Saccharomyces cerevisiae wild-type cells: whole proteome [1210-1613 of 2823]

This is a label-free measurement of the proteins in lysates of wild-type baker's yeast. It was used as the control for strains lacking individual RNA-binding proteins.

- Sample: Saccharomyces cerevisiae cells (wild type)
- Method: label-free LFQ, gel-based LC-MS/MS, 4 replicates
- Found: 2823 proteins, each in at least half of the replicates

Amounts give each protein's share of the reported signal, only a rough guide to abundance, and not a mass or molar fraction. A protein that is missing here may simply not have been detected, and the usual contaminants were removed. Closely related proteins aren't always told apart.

rank	gene	abundance (ppm)	found_in
1210	YJR096W	49	4/4
1211	SSA4	49	4/4
1212	IST2	49	4/4
1213	BCP1	49	4/4
1214	ENP2	49	4/4
1215	LSM2	49	4/4
1216	RRS1	49	4/4
1217	YKR018C	49	4/4
1218	SPA2	49	4/4
1219	YIM1	49	4/4
1220	EXG1	48	4/4
1221	DBP3	48	4/4
1222	NAB3	48	4/4
1223	DAP2	48	4/4
1224	CYB5	48	4/4
1225	IAH1	48	4/4
1226	OSM1	48	4/4
1227	YBR053C	48	4/4
1228	CDC11	48	4/4
1229	RDL1	48	4/4
1230	YLR118C	48	4/4
1231	NOP9	48	4/4
1232	TIM18	47	4/4
1233	SVL3	47	4/4
1234	PIS1	47	4/4
1235	MRP1	47	4/4
1236	TYR1	47	4/4
1237	RPA12	47	3/4
1238	YML079W	47	4/4
1239	NUP100	47	4/4
1240	ERP4	47	4/4
1241	RSC3	47	4/4
1242	LOC1	47	4/4
1243	RSA4	47	4/4
1244	ISD11	47	4/4
1245	RFS1	47	4/4
1246	GRX3	47	4/4
1247	JSN1	47	3/4
1248	YPR127W	47	4/4
1249	VPS45	47	4/4
1250	SMC1	47	4/4
1251	NSE3	46	4/4
1252	VID27	46	4/4
1253	HEL2	46	4/4
1254	DUS1	46	4/4
1255	YGR111W	46	4/4
1256	NRD1	46	4/4
1257	SMT3	46	4/4
1258	TMA16	46	4/4
1259	CCA1	46	4/4
1260	CLC1	46	4/4
1261	RRP9	46	4/4
1262	ECM14	46	4/4
1263	FRA1	45	4/4
1264	YBL028C	45	4/4
1265	PFK26	45	4/4
1266	EMC5	45	4/4
1267	FUN30	45	4/4
1268	APL5	45	4/4
1269	UTP21	45	4/4
1270	AIM41	45	4/4
1271	MKT1	44	4/4
1272	TRM732	44	4/4
1273	DOG2/DOG1	44	4/4
1274	MSN5	44	4/4
1275	YSA1	44	4/4
1276	PFD1	44	4/4
1277	RER1	44	4/4
1278	FSF1	44	4/4
1279	MCM6	44	4/4
1280	CET1	44	4/4
1281	CHO2	44	4/4
1282	CEG1	44	4/4
1283	NUP85	44	4/4
1284	PBP4	44	4/4
1285	PSP2	44	4/4
1286	THP2	44	4/4
1287	DOM34	44	4/4
1288	YLR363W-A	43	4/4
1289	SDO1	43	4/4
1290	MAS1	43	4/4
1291	NOT5	43	4/4
1292	HSP31	43	4/4
1293	YLH47	43	4/4
1294	BZZ1	43	4/4
1295	CKA1	43	4/4
1296	TMA64	43	4/4
1297	FDC1	43	4/4
1298	UBR1	43	4/4
1299	HBS1	43	4/4
1300	ARH1	43	4/4
1301	BGL2	43	4/4
1302	MDR1	42	4/4
1303	RDH54	42	4/4
1304	MEF1	42	4/4
1305	RAI1	42	4/4
1306	NFU1	42	4/4
1307	YPR172W	42	4/4
1308	YCR016W	42	4/4
1309	ELP3	42	4/4
1310	NVJ2	42	4/4
1311	TAF14	42	4/4
1312	NPY1	42	4/4
1313	EHD3	42	4/4
1314	CDC55	42	4/4
1315	UBX4	42	4/4
1316	GIR2	42	4/4
1317	FPR2	42	4/4
1318	NNT1	42	4/4
1319	PET10	41	4/4
1320	RLF2	41	4/4
1321	PBP1	41	4/4
1322	EDC3	41	4/4
1323	BRE1	41	4/4
1324	UTP25	41	4/4
1325	PAM16	41	4/4
1326	RKM1	41	4/4
1327	TRZ1	41	4/4
1328	RIB5	41	4/4
1329	AIM7	41	4/4
1330	BNA1	41	4/4
1331	UBP15	41	4/4
1332	CAB4	41	4/4
1333	YRB2	41	4/4
1334	CSL4	41	4/4
1335	TRX3	40	4/4
1336	KRE5	40	4/4
1337	AVL9	40	4/4
1338	TAF5	40	4/4
1339	TVP18	40	4/4
1340	SEH1	40	4/4
1341	INM1	40	4/4
1342	MET12	40	4/4
1343	OAC1	40	4/4
1344	CTF4	40	4/4
1345	MSH2	40	4/4
1346	SLX9	39	4/4
1347	DJP1	39	4/4
1348	RIO2	39	4/4
1349	RNA14	39	4/4
1350	NET1	39	4/4
1351	SER3	39	4/4
1352	REI1	39	4/4
1353	TFG1	39	4/4
1354	HSM3	39	4/4
1355	SEC20	39	4/4
1356	SMC3	39	4/4
1357	COX4	39	4/4
1358	GUT2	39	4/4
1359	FAA3	39	4/4
1360	PBR1	39	4/4
1361	ALG12	39	4/4
1362	EMC4	39	4/4
1363	HOC1	39	4/4
1364	NFS1	39	4/4
1365	TAF12	39	4/4
1366	END3	38	4/4
1367	NPL4	38	4/4
1368	RSC9	38	4/4
1369	YBL055C	38	4/4
1370	TBF1	38	4/4
1371	MPP10	38	4/4
1372	CDC42	38	4/4
1373	PUP3	38	4/4
1374	TFG2	38	4/4
1375	PHO5	38	4/4
1376	RPA34	38	4/4
1377	FAT1	38	4/4
1378	FET3	38	4/4
1379	AGE2	38	4/4
1380	YJU3	38	4/4
1381	SRP40	38	4/4
1382	ADP1	37	4/4
1383	ARP4	37	4/4
1384	YHI9	37	4/4
1385	EAP1	37	4/4
1386	ALG11	37	4/4
1387	PAP1	37	4/4
1388	DDP1	37	4/4
1389	DOP1	37	4/4
1390	EMC2	37	4/4
1391	URB2	37	4/4
1392	SPE4	37	4/4
1393	NAM7	37	4/4
1394	SSF1	37	4/4
1395	ATP20	36	4/4
1396	CKB2	36	4/4
1397	GPT2	36	4/4
1398	UFD4	36	4/4
1399	RFA2	36	4/4
1400	TCD2	36	4/4
1401	BAP2	36	4/4
1402	YNL015W	36	4/4
1403	SNF1	36	4/4
1404	VPS27	36	4/4
1405	TAH18	36	4/4
1406	UTP4	36	4/4
1407	UTP11	36	4/4
1408	LCP5	36	4/4
1409	DRS1	36	4/4
1410	NUP157	36	4/4
1411	CMK2	35	4/4
1412	MRN1	35	4/4
1413	SCP1	35	4/4
1414	APL4	35	4/4
1415	OM14	35	4/4
1416	SIN4	35	4/4
1417	DSD1	35	4/4
1418	COQ5	35	4/4
1419	HTZ1	35	3/4
1420	HAL5	35	4/4
1421	GCD10	35	4/4
1422	UTP18	35	4/4
1423	ALG9	35	4/4
1424	DDI1	35	4/4
1425	LCB4	35	4/4
1426	RSM23	35	4/4
1427	BET3	35	4/4
1428	TRM10	35	4/4
1429	YIR035C	34	4/4
1430	RPC53	34	4/4
1431	PAM17	34	4/4
1432	SRP14	34	4/4
1433	YOR131C	34	4/4
1434	GAD1	34	4/4
1435	BNI1	34	3/4
1436	GRX5	34	4/4
1437	EMP24	34	4/4
1438	PAC10	34	4/4
1439	DUG2	34	4/4
1440	YGL242C	34	4/4
1441	MIA40	34	4/4
1442	SCS7	34	4/4
1443	PHO85	34	4/4
1444	UTP15	34	4/4
1445	TAF6	34	4/4
1446	VMA7	34	4/4
1447	AKR1	34	4/4
1448	URB1	33	4/4
1449	ARP8	33	4/4
1450	CNA1	33	4/4
1451	ENT5	33	4/4
1452	RCF2	33	4/4
1453	SYH1	33	4/4
1454	RBD2	33	4/4
1455	DIG1	33	4/4
1456	UTP7	33	4/4
1457	UBP12	33	4/4
1458	BFR2	33	4/4
1459	YME2	33	4/4
1460	RPA14	33	4/4
1461	GIM4	33	4/4
1462	YKE2	33	4/4
1463	SUA5	33	4/4
1464	YET3	33	4/4
1465	NAM2	33	4/4
1466	UTP9	32	4/4
1467	TRM44	32	4/4
1468	ARP7	32	4/4
1469	AMS1	32	4/4
1470	AVT7	32	4/4
1471	MGM1	32	4/4
1472	POL2	32	4/4
1473	RFC2	32	4/4
1474	SMM1	32	4/4
1475	RSC30	32	4/4
1476	DTD1	32	4/4
1477	VPS16	32	4/4
1478	CHD1	32	4/4
1479	HCA4	32	4/4
1480	ECM32	32	4/4
1481	SIS2	32	4/4
1482	LRO1	32	4/4
1483	LIP1	32	4/4
1484	SPT15	32	4/4
1485	MDM20	32	4/4
1486	VPS29	32	4/4
1487	YLR413W	32	4/4
1488	RSM26	32	4/4
1489	GIN4	32	4/4
1490	ATP15	32	4/4
1491	YDL144C	32	4/4
1492	CAF16	32	4/4
1493	SED5	32	4/4
1494	TSR4	32	4/4
1495	DST1	31	4/4
1496	ASF1	31	4/4
1497	ADH5	31	4/4
1498	RFC5	31	4/4
1499	MSS51	31	4/4
1500	MIC60	31	4/4
1501	YME1	31	4/4
1502	PDR17	31	4/4
1503	SHE3	31	4/4
1504	RTT107	31	4/4
1505	KAP122	31	4/4
1506	LSM7	31	4/4
1507	CKI1	31	4/4
1508	OSH6	31	4/4
1509	PUF4	31	4/4
1510	PRS2	31	4/4
1511	ARO10	31	4/4
1512	SGN1	31	4/4
1513	FTR1	31	4/4
1514	ERG2	31	2/4
1515	RRP42	31	4/4
1516	SAP190	31	4/4
1517	RPD3	31	4/4
1518	NUP84	31	4/4
1519	NUP82	31	4/4
1520	DDR48	31	4/4
1521	NNR1	31	4/4
1522	RBL2	31	4/4
1523	YOR283W	31	4/4
1524	LEC1	31	4/4
1525	PYK2	30	4/4
1526	AYR1	30	4/4
1527	SIR4	30	4/4
1528	ANP1	30	4/4
1529	RSN1	30	4/4
1530	GOS1	30	4/4
1531	YBR242W	30	4/4
1532	TGL1	30	4/4
1533	ACL4	30	4/4
1534	RPC34	30	4/4
1535	PAR32	30	4/4
1536	TOR1	30	4/4
1537	RTT10	30	4/4
1538	IMP4	30	4/4
1539	DBP6	30	4/4
1540	YGK1	30	4/4
1541	NOC3	30	4/4
1542	MNN10	30	4/4
1543	FOL1	30	4/4
1544	HPR1	30	4/4
1545	ERG24	30	4/4
1546	RKR1	30	4/4
1547	MTR10	30	4/4
1548	SUC2	30	4/4
1549	NMD5	30	4/4
1550	ADH2	30	4/4
1551	MET3	29	4/4
1552	PDC6	29	3/4
1553	HIS2	29	4/4
1554	SRY1	29	4/4
1555	VMS1	29	4/4
1556	LOS1	29	4/4
1557	CMS1	29	4/4
1558	LAM6	29	3/4
1559	MPM1	29	4/4
1560	NHP6B	29	4/4
1561	RTS1	29	4/4
1562	PDC5	29	4/4
1563	CEM1	29	4/4
1564	APL2	29	4/4
1565	SYO1	29	4/4
1566	HEH2	29	4/4
1567	PFF1	29	4/4
1568	DLD1	29	4/4
1569	CWH43	29	4/4
1570	SEC65	29	4/4
1571	YTA12	29	4/4
1572	DOT6	29	4/4
1573	ATF2	29	4/4
1574	PDS5	29	4/4
1575	VPS17	29	4/4
1576	MSC6	29	4/4
1577	RTN2	29	4/4
1578	SSO1	29	4/4
1579	ARG8	29	4/4
1580	ATG42	29	4/4
1581	NOC4	28	4/4
1582	YHR127W	28	4/4
1583	TRA1	28	4/4
1584	PWP2	28	4/4
1585	RCL1	28	4/4
1586	NOP15	28	4/4
1587	SDH1	28	4/4
1588	VAN1	28	4/4
1589	YMR090W	28	4/4
1590	BUR6	28	4/4
1591	RRP45	28	4/4
1592	RGD1	28	4/4
1593	UTR2	28	4/4
1594	YGR017W	28	4/4
1595	PMT4	28	4/4
1596	PLP2	28	4/4
1597	ATP7	28	4/4
1598	INO80	28	4/4
1599	POM33	28	4/4
1600	GCN3	28	4/4
1601	CYC8	28	4/4
1602	LRP1	28	4/4
1603	PPH22/PPH21	28	4/4
1604	FAP7	28	3/4
1605	YET1	28	4/4
1606	HRK1	28	4/4
1607	SFB2	28	4/4
1608	SAS10	28	4/4
1609	RIP1	28	4/4
1610	THI20	28	4/4
1611	UTP6	28	4/4
1612	ERP2	27	4/4
1613	SOP4	27	4/4